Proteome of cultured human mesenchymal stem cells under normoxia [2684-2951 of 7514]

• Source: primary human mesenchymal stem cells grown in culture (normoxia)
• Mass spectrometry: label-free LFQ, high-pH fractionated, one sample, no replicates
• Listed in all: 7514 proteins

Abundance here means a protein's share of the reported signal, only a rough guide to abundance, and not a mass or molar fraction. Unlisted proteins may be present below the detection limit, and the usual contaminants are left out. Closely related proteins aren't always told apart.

2684. SSH1 – Protein phosphatase Slingshot homolog 1; 33 ppm
2685. LTV1 – Protein LTV1 homolog; 33 ppm
2686. NCOA5 – Nuclear receptor coactivator 5; 33 ppm
2687. WDFY3 – WD repeat and FYVE domain-containing protein 3; 33 ppm
2688. PRRC1 – Protein PRRC1; 33 ppm
2689. TIA1 – Cytotoxic granule associated RNA binding protein TIA1; 33 ppm
2690. PUM3 – Pumilio homolog 3; 33 ppm
2691. TRIM21 – E3 ubiquitin-protein ligase TRIM21; 33 ppm
2692. SLC38A2 – Sodium-coupled neutral amino acid symporter 2; 33 ppm
2693. VDAC3 – Non-selective voltage-gated ion channel VDAC3; 33 ppm
2694. SMAD4 – Mothers against decapentaplegic homolog 4; 33 ppm
2695. ALKBH5 – RNA demethylase ALKBH5; 33 ppm
2696. MRPS22 – Small ribosomal subunit protein mS22; 33 ppm
2697. PIK3R4 – Phosphoinositide 3-kinase regulatory subunit 4; 33 ppm
2698. NELFA – Negative elongation factor A; 33 ppm
2699. AK4 – Adenylate kinase 4, mitochondrial; 33 ppm
2700. HLA-B – HLA class I histocompatibility antigen, B alpha chain; 33 ppm
2701. TBC1D23 – TBC1 domain family member 23; 33 ppm
2702. EXOC3 – Exocyst complex component 3; 33 ppm
2703. CSNK2A2 – Casein kinase II subunit alpha'; 33 ppm
2704. CRKL – Crk-like protein; 33 ppm
2705. MICALL2 – MICAL-like protein 2; 32 ppm
2706. TRAFD1 – TRAF-type zinc finger domain-containing protein 1; 32 ppm
2707. NDUFS2 – NADH dehydrogenase [ubiquinone] iron-sulfur protein 2, mitochondrial; 32 ppm
2708. ITGBL1 – Integrin beta-like protein 1; 32 ppm
2709. CAMSAP1 – Calmodulin-regulated spectrin-associated protein 1; 32 ppm
2710. NDUFA4 – Cytochrome c oxidase subunit NDUFA4; 32 ppm
2711. RETSAT – All-trans-retinol 13,14-reductase; 32 ppm
2712. HMGN2 – Non-histone chromosomal protein HMG-17; 32 ppm
2713. LSM2 – U6 snRNA-associated Sm-like protein LSm2; 32 ppm
2714. COMMD8 – COMM domain-containing protein 8; 32 ppm
2715. SGTB – Small glutamine-rich tetratricopeptide repeat-containing protein beta; 32 ppm
2716. MDN1 – Midasin; 32 ppm
2717. PDCD10 – Programmed cell death protein 10; 32 ppm
2718. TSC2 – Tuberin; 32 ppm
2719. SPTLC2 – Serine palmitoyltransferase 2; 32 ppm
2720. KIF13B – Kinesin-like protein KIF13B; 32 ppm
2721. PLBD2 – Putative phospholipase B-like 2; 32 ppm
2722. ITCH – E3 ubiquitin-protein ligase Itchy homolog; 32 ppm
2723. CIP2A – Protein CIP2A; 32 ppm
2724. FECH – Ferrochelatase, mitochondrial; 32 ppm
2725. ZNF281 – Zinc finger protein 281; 32 ppm
2726. TRIM16 – Tripartite motif-containing protein 16; 32 ppm
2727. BMP2K – BMP-2-inducible protein kinase; 32 ppm
2728. MGST1 – Microsomal glutathione S-transferase 1; 32 ppm
2729. MAPRE2 – Microtubule-associated protein RP/EB family member 2; 32 ppm
2730. SYK – Tyrosine-protein kinase SYK; 32 ppm
2731. SYNE2 – Nesprin-2; 32 ppm
2732. WTAP – Pre-mRNA-splicing regulator WTAP; 32 ppm
2733. MRPS9 – Small ribosomal subunit protein uS9m; 32 ppm
2734. GRK2 – Beta-adrenergic receptor kinase 1; 32 ppm
2735. VIPAS39 – Spermatogenesis-defective protein 39 homolog; 32 ppm
2736. MTCH2 – Mitochondrial carrier homolog 2; 32 ppm
2737. NBN – Nibrin; 32 ppm
2738. NUB1 – NEDD8 ultimate buster 1; 32 ppm
2739. POLR2C – DNA-directed RNA polymerase II subunit RPB3; 32 ppm
2740. AASDHPPT – L-aminoadipate-semialdehyde dehydrogenase-phosphopantetheinyl transferase; 32 ppm
2741. PI4KA – Phosphatidylinositol 4-kinase alpha; 32 ppm
2742. NDUFA6 – NADH dehydrogenase [ubiquinone] 1 alpha subcomplex subunit 6; 32 ppm
2743. CELF1 – CUGBP Elav-like family member 1; 32 ppm
2744. CHP1 – Calcineurin B homologous protein 1; 32 ppm
2745. MINK1 – Misshapen-like kinase 1; 31 ppm
2746. SPR – Sepiapterin reductase; 31 ppm
2747. CDK5RAP2 – CDK5 regulatory subunit-associated protein 2; 31 ppm
2748. RIC1 – Guanine nucleotide exchange factor subunit RIC1; 31 ppm
2749. ALDH2 – Aldehyde dehydrogenase, mitochondrial; 31 ppm
2750. NT5DC1 – 5'-nucleotidase domain-containing protein 1; 31 ppm
2751. BABAM1 – BRISC and BRCA1-A complex member 1; 31 ppm
2752. TUBGCP3 – Gamma-tubulin complex component 3; 31 ppm
2753. GOLPH3 – Golgi phosphoprotein 3; 31 ppm
2754. MARK3 – MAP/microtubule affinity-regulating kinase 3; 31 ppm
2755. STK39 – STE20/SPS1-related proline-alanine-rich protein kinase; 31 ppm
2756. ELOA – Elongin-A; 31 ppm
2757. ZMYND8 – MYND-type zinc finger-containing chromatin reader ZMYND8; 31 ppm
2758. HINT2 – Adenosine 5'-monophosphoramidase HINT2; 31 ppm
2759. BCAS2 – Pre-mRNA-splicing factor SPF27; 31 ppm
2760. CCDC25 – Coiled-coil domain-containing protein 25; 31 ppm
2761. ZCCHC8 – Zinc finger CCHC domain-containing protein 8; 31 ppm
2762. UTP20 – Small subunit processome component 20 homolog; 31 ppm
2763. CREBBP – CREB-binding protein; 31 ppm
2764. WDR82 – WD repeat-containing protein 82; 31 ppm
2765. GUK1 – Guanylate kinase; 31 ppm
2766. GTF3C1 – General transcription factor 3C polypeptide 1; 31 ppm
2767. TPMT – Thiopurine S-methyltransferase; 31 ppm
2768. PRRC2B – Protein PRRC2B; 31 ppm
2769. SGPL1 – Sphingosine-1-phosphate lyase 1; 31 ppm
2770. PTPN6 – Tyrosine-protein phosphatase non-receptor type 6; 31 ppm
2771. ARRB1 – Beta-arrestin-1; 31 ppm
2772. CTNNBL1 – Beta-catenin-like protein 1; 31 ppm
2773. ERLEC1 – Endoplasmic reticulum lectin 1; 31 ppm
2774. DOCK8 – Dedicator of cytokinesis protein 8; 31 ppm
2775. RELCH – RAB11-binding protein RELCH; 31 ppm
2776. CNOT10 – CCR4-NOT transcription complex subunit 10; 31 ppm
2777. XPO5 – Exportin-5; 31 ppm
2778. DCTPP1 – dCTP pyrophosphatase 1; 31 ppm
2779. COA4 – Cytochrome c oxidase assembly factor 4 homolog, mitochondrial; 31 ppm
2780. TNRC6B – Trinucleotide repeat-containing gene 6B protein; 31 ppm
2781. MECP2 – Methyl-CpG-binding protein 2; 31 ppm
2782. CYB5R1 – NADH-cytochrome b5 reductase 1; 31 ppm
2783. RHOT2 – Mitochondrial Rho GTPase 2; 31 ppm
2784. UHRF1 – E3 ubiquitin-protein ligase UHRF1; 31 ppm
2785. PPP4R2 – Serine/threonine-protein phosphatase 4 regulatory subunit 2; 31 ppm
2786. UBXN6 – UBX domain-containing protein 6; 31 ppm
2787. STT3A – Dolichyl-diphosphooligosaccharide--protein glycosyltransferase subunit STT3A; 31 ppm
2788. C4B – Complement C4-B; 31 ppm
2789. KIF4A – Chromosome-associated kinesin KIF4A; 31 ppm
2790. ATP6V0D1 – V-type proton ATPase subunit d 1; 31 ppm
2791. CRYZL1 – Quinone oxidoreductase-like protein 1; 31 ppm
2792. GGA1 – ADP-ribosylation factor-binding protein GGA1; 31 ppm
2793. EXOSC3 – Exosome complex component RRP40; 30 ppm
2794. CDC42EP1 – Cdc42 effector protein 1; 30 ppm
2795. SUGP2 – SURP and G-patch domain-containing protein 2; 30 ppm
2796. NUP43 – Nucleoporin Nup43; 30 ppm
2797. UBE3C – Ubiquitin-protein ligase E3C; 30 ppm
2798. MYH14 – Myosin-14; 30 ppm
2799. DPYSL5 – Dihydropyrimidinase-related protein 5; 30 ppm
2800. NUMBL – Numb-like protein; 30 ppm
2801. CWC27 – Spliceosome-associated protein CWC27 homolog; 30 ppm
2802. ARID1B – AT-rich interactive domain-containing protein 1B; 30 ppm
2803. USP19 – Ubiquitin carboxyl-terminal hydrolase 19; 30 ppm
2804. FNDC3A – Fibronectin type-III domain-containing protein 3A; 30 ppm
2805. BRD4 – Bromodomain-containing protein 4; 30 ppm
2806. CIAO2B – Cytosolic iron-sulfur assembly component 2B; 30 ppm
2807. GOSR2 – Golgi SNAP receptor complex member 2; 30 ppm
2808. NIT1 – Deaminated glutathione amidase; 30 ppm
2809. CYB5A – Cytochrome b5; 30 ppm
2810. CERT1 – Ceramide transfer protein; 30 ppm
2811. DPM1 – Dolichol-phosphate mannosyltransferase subunit 1; 30 ppm
2812. ATRX – Transcriptional regulator ATRX; 30 ppm
2813. ITGA2 – Integrin alpha-2; 30 ppm
2814. RIOK3 – Serine/threonine-protein kinase RIO3; 30 ppm
2815. STBD1 – Starch-binding domain-containing protein 1; 30 ppm
2816. GSK3B – Glycogen synthase kinase-3 beta; 30 ppm
2817. LRCH4 – Leucine-rich repeat and calponin homology domain-containing protein 4; 30 ppm
2818. CPD – Carboxypeptidase D; 30 ppm
2819. RAD21 – Double-strand-break repair protein rad21 homolog; 30 ppm
2820. CYP51A1 – Lanosterol 14-alpha demethylase; 30 ppm
2821. ZC3H13 – Zinc finger CCCH domain-containing protein 13; 30 ppm
2822. TBK1 – Serine/threonine-protein kinase TBK1; 30 ppm
2823. DCXR – L-xylulose reductase; 30 ppm
2824. DCUN1D1 – DCN1-like protein 1; 30 ppm
2825. TBC1D13 – TBC1 domain family member 13; 30 ppm
2826. AKT1S1 – Proline-rich AKT1 substrate 1; 30 ppm
2827. RAPGEF2 – Rap guanine nucleotide exchange factor 2; 30 ppm
2828. QTRT2 – Queuine tRNA-ribosyltransferase accessory subunit 2; 30 ppm
2829. NMI – N-myc-interactor; 30 ppm
2830. HTT – Huntingtin; 30 ppm
2831. CD81 – CD81 antigen; 30 ppm
2832. ALG2 – Alpha-1,3/1,6-mannosyltransferase ALG2; 30 ppm
2833. GALE – UDP-glucose 4-epimerase; 30 ppm
2834. ZC3H7A – Zinc finger CCCH domain-containing protein 7A; 30 ppm
2835. NUP54 – Nucleoporin p54; 30 ppm
2836. FOXK1 – Forkhead box protein K1; 30 ppm
2837. ALPK2 – Alpha-protein kinase 2; 30 ppm
2838. NCK1 – SH2/SH3 adapter protein NCK1; 30 ppm
2839. GPRIN1 – G protein-regulated inducer of neurite outgrowth 1; 30 ppm
2840. ANKRD28 – Serine/threonine-protein phosphatase 6 regulatory ankyrin repeat subunit A; 30 ppm
2841. CHSY1 – Chondroitin sulfate synthase 1; 30 ppm
2842. HEATR5B – HEAT repeat-containing protein 5B; 30 ppm
2843. PPP2R5E – Serine/threonine-protein phosphatase 2A 56 kDa regulatory subunit epsilon isoform; 30 ppm
2844. NPR3 – Atrial natriuretic peptide receptor 3; 29 ppm
2845. HDDC2 – 5'-deoxynucleotidase HDDC2; 29 ppm
2846. TUT7 – Terminal uridylyltransferase 7; 29 ppm
2847. CSTF1 – Cleavage stimulation factor subunit 1; 29 ppm
2848. NOP53 – Ribosome biogenesis protein NOP53; 29 ppm
2849. AFG2A – ATPase family gene 2 protein homolog A; 29 ppm
2850. PTER – N-acetyltaurine hydrolase; 29 ppm
2851. TANK – TRAF family member-associated NF-kappa-B activator; 29 ppm
2852. IFIT5 – Interferon-induced protein with tetratricopeptide repeats 5; 29 ppm
2853. PGRMC1 – Membrane-associated progesterone receptor component 1; 29 ppm
2854. PLCD1 – 1-phosphatidylinositol 4,5-bisphosphate phosphodiesterase delta-1; 29 ppm
2855. DIABLO – Diablo IAP-binding mitochondrial protein; 29 ppm
2856. MICOS10 – MICOS complex subunit MIC10; 29 ppm
2857. JAK1 – Tyrosine-protein kinase JAK1; 29 ppm
2858. CHCHD6 – MICOS complex subunit MIC25; 29 ppm
2859. SPEN – Msx2-interacting protein; 29 ppm
2860. CCDC80 – Coiled-coil domain-containing protein 80; 29 ppm
2861. CYC1 – Cytochrome c1, heme protein, mitochondrial; 29 ppm
2862. PREPL – Prolyl endopeptidase-like; 29 ppm
2863. PAXX – Protein PAXX; 29 ppm
2864. HEXA – Beta-hexosaminidase subunit alpha; 29 ppm
2865. BRCC3 – Lys-63-specific deubiquitinase BRCC36; 29 ppm
2866. COX6C – Cytochrome c oxidase subunit 6C; 29 ppm
2867. SMARCD2 – SWI/SNF-related matrix-associated actin-dependent regulator of chromatin subfamily D member 2; 29 ppm
2868. DUS3L – tRNA-dihydrouridine(47) synthase [NAD(P)(+)]-like; 29 ppm
2869. KDM1A – Lysine-specific histone demethylase 1A; 29 ppm
2870. LIN7A – Protein lin-7 homolog A; 29 ppm
2871. Mgu – Uroporphyrinogen-III synthase; 29 ppm
2872. REPIN1 – DNA-binding protein REPIN1; 29 ppm
2873. ZNF512 – Zinc finger protein 512; 29 ppm
2874. RPA3 – Replication protein A 14 kDa subunit; 29 ppm
2875. HMGCL – Hydroxymethylglutaryl-CoA lyase, mitochondrial; 29 ppm
2876. NIF3L1 – NIF3-like protein 1; 29 ppm
2877. MRPL17 – Large ribosomal subunit protein bL17m; 29 ppm
2878. LIMK2 – LIM domain kinase 2; 29 ppm
2879. ISY1 – Pre-mRNA-splicing factor ISY1 homolog; 29 ppm
2880. WFS1 – Wolframin; 29 ppm
2881. THOC1 – THO complex subunit 1; 29 ppm
2882. RIF1 – Telomere-associated protein RIF1; 29 ppm
2883. IFT74 – Intraflagellar transport protein 74 homolog; 29 ppm
2884. PSMB9 – Proteasome subunit beta type-9; 29 ppm
2885. NF2 – Merlin; 29 ppm
2886. FLYWCH2 – FLYWCH family member 2; 29 ppm
2887. URI1 – Unconventional prefoldin RPB5 interactor 1; 29 ppm
2888. NEDD4 – E3 ubiquitin-protein ligase NEDD4; 29 ppm
2889. STAM2 – Signal transducing adapter molecule 2; 29 ppm
2890. RABGGTB – Geranylgeranyl transferase type-2 subunit beta; 29 ppm
2891. TOM1L2 – TOM1-like protein 2; 29 ppm
2892. ESF1 – ESF1 homolog; 29 ppm
2893. DOHH – Deoxyhypusine hydroxylase; 29 ppm
2894. FRG1 – Protein FRG1; 29 ppm
2895. MMUT – Methylmalonyl-CoA mutase, mitochondrial; 29 ppm
2896. DPYD – Dihydropyrimidine dehydrogenase [NADP(+)]; 29 ppm
2897. BABAM2 – BRISC and BRCA1-A complex member 2; 28 ppm
2898. ANKMY2 – Ankyrin repeat and MYND domain-containing protein 2; 28 ppm
2899. ASCC2 – Activating signal cointegrator 1 complex subunit 2; 28 ppm
2900. ABCC1 – Multidrug resistance-associated protein 1; 28 ppm
2901. SDAD1 – Protein SDA1 homolog; 28 ppm
2902. FHIP2A – FHF complex subunit HOOK interacting protein 2A; 28 ppm
2903. EP400 – E1A-binding protein p400; 28 ppm
2904. TAP1 – Antigen peptide transporter 1; 28 ppm
2905. MAPRE3 – Microtubule-associated protein RP/EB family member 3; 28 ppm
2906. ATP2C1 – Calcium-transporting ATPase type 2C member 1; 28 ppm
2907. TBC1D8B – TBC1 domain family member 8B; 28 ppm
2908. WDR70 – WD repeat-containing protein 70; 28 ppm
2909. WDR3 – WD repeat-containing protein 3; 28 ppm
2910. IFI35 – Interferon-induced 35 kDa protein; 28 ppm
2911. POGZ – Pogo transposable element with ZNF domain; 28 ppm
2912. TMEM165 – Putative divalent cation/proton antiporter TMEM165; 28 ppm
2913. GNA13 – Guanine nucleotide-binding protein subunit alpha-13; 28 ppm
2914. POLD1 – DNA polymerase delta catalytic subunit; 28 ppm
2915. NADK2 – NAD kinase 2, mitochondrial; 28 ppm
2916. ATE1 – Arginyl-tRNA--protein transferase 1; 28 ppm
2917. KGD4 – Alpha-ketoglutarate dehydrogenase component 4; 28 ppm
2918. RNF181 – E3 ubiquitin-protein ligase RNF181; 28 ppm
2919. VPS26C – Vacuolar protein sorting-associated protein 26C; 28 ppm
2920. GNAI3 – Guanine nucleotide-binding protein G(i) subunit alpha-3; 28 ppm
2921. GBP2 – Guanylate-binding protein 2; 28 ppm
2922. ATL2 – Atlastin-2; 28 ppm
2923. RDH13 – Retinol dehydrogenase 13; 28 ppm
2924. WDHD1 – WD repeat and HMG-box DNA-binding protein 1; 28 ppm
2925. OXR1 – Oxidation resistance protein 1; 28 ppm
2926. N4BP1 – NEDD4-binding protein 1; 28 ppm
2927. RNASEH2B – Ribonuclease H2 subunit B; 28 ppm
2928. SNUPN – Snurportin-1; 28 ppm
2929. ABL1 – Tyrosine-protein kinase ABL1; 28 ppm
2930. RABGEF1 – Rab5 GDP/GTP exchange factor; 28 ppm
2931. SEC23B – Protein transport protein Sec23B; 28 ppm
2932. STING1 – Stimulator of interferon genes protein; 28 ppm
2933. CYRIB – CYFIP-related Rac1 interactor B; 28 ppm
2934. YARS2 – Tyrosine--tRNA ligase, mitochondrial; 28 ppm
2935. TTC4 – Tetratricopeptide repeat protein 4; 28 ppm
2936. OCRL – Inositol polyphosphate 5-phosphatase OCRL; 28 ppm
2937. TNPO3 – Transportin-3; 28 ppm
2938. EVI5L – EVI5-like protein; 28 ppm
2939. RPL26L1 – Ribosomal protein uL24-like; 28 ppm
2940. INTS13 – Integrator complex subunit 13; 28 ppm
2941. ARHGEF18 – Rho guanine nucleotide exchange factor 18; 28 ppm
2942. ANK3 – Ankyrin-3; 28 ppm
2943. ELMOD2 – ELMO domain-containing protein 2; 28 ppm
2944. CEP250 – Centrosome-associated protein CEP250; 28 ppm
2945. MIA2 – Melanoma inhibitory activity protein 2; 28 ppm
2946. NDUFS5 – NADH dehydrogenase [ubiquinone] iron-sulfur protein 5; 28 ppm
2947. TRMT10C – tRNA methyltransferase 10 homolog C; 28 ppm
2948. ARL8B – ADP-ribosylation factor-like protein 8B; 28 ppm
2949. MYB – Transcriptional activator Myb; 27 ppm
2950. DPF2 – Zinc finger protein ubi-d4; 27 ppm
2951. EMG1 – Ribosomal RNA small subunit methyltransferase NEP1; 27 ppm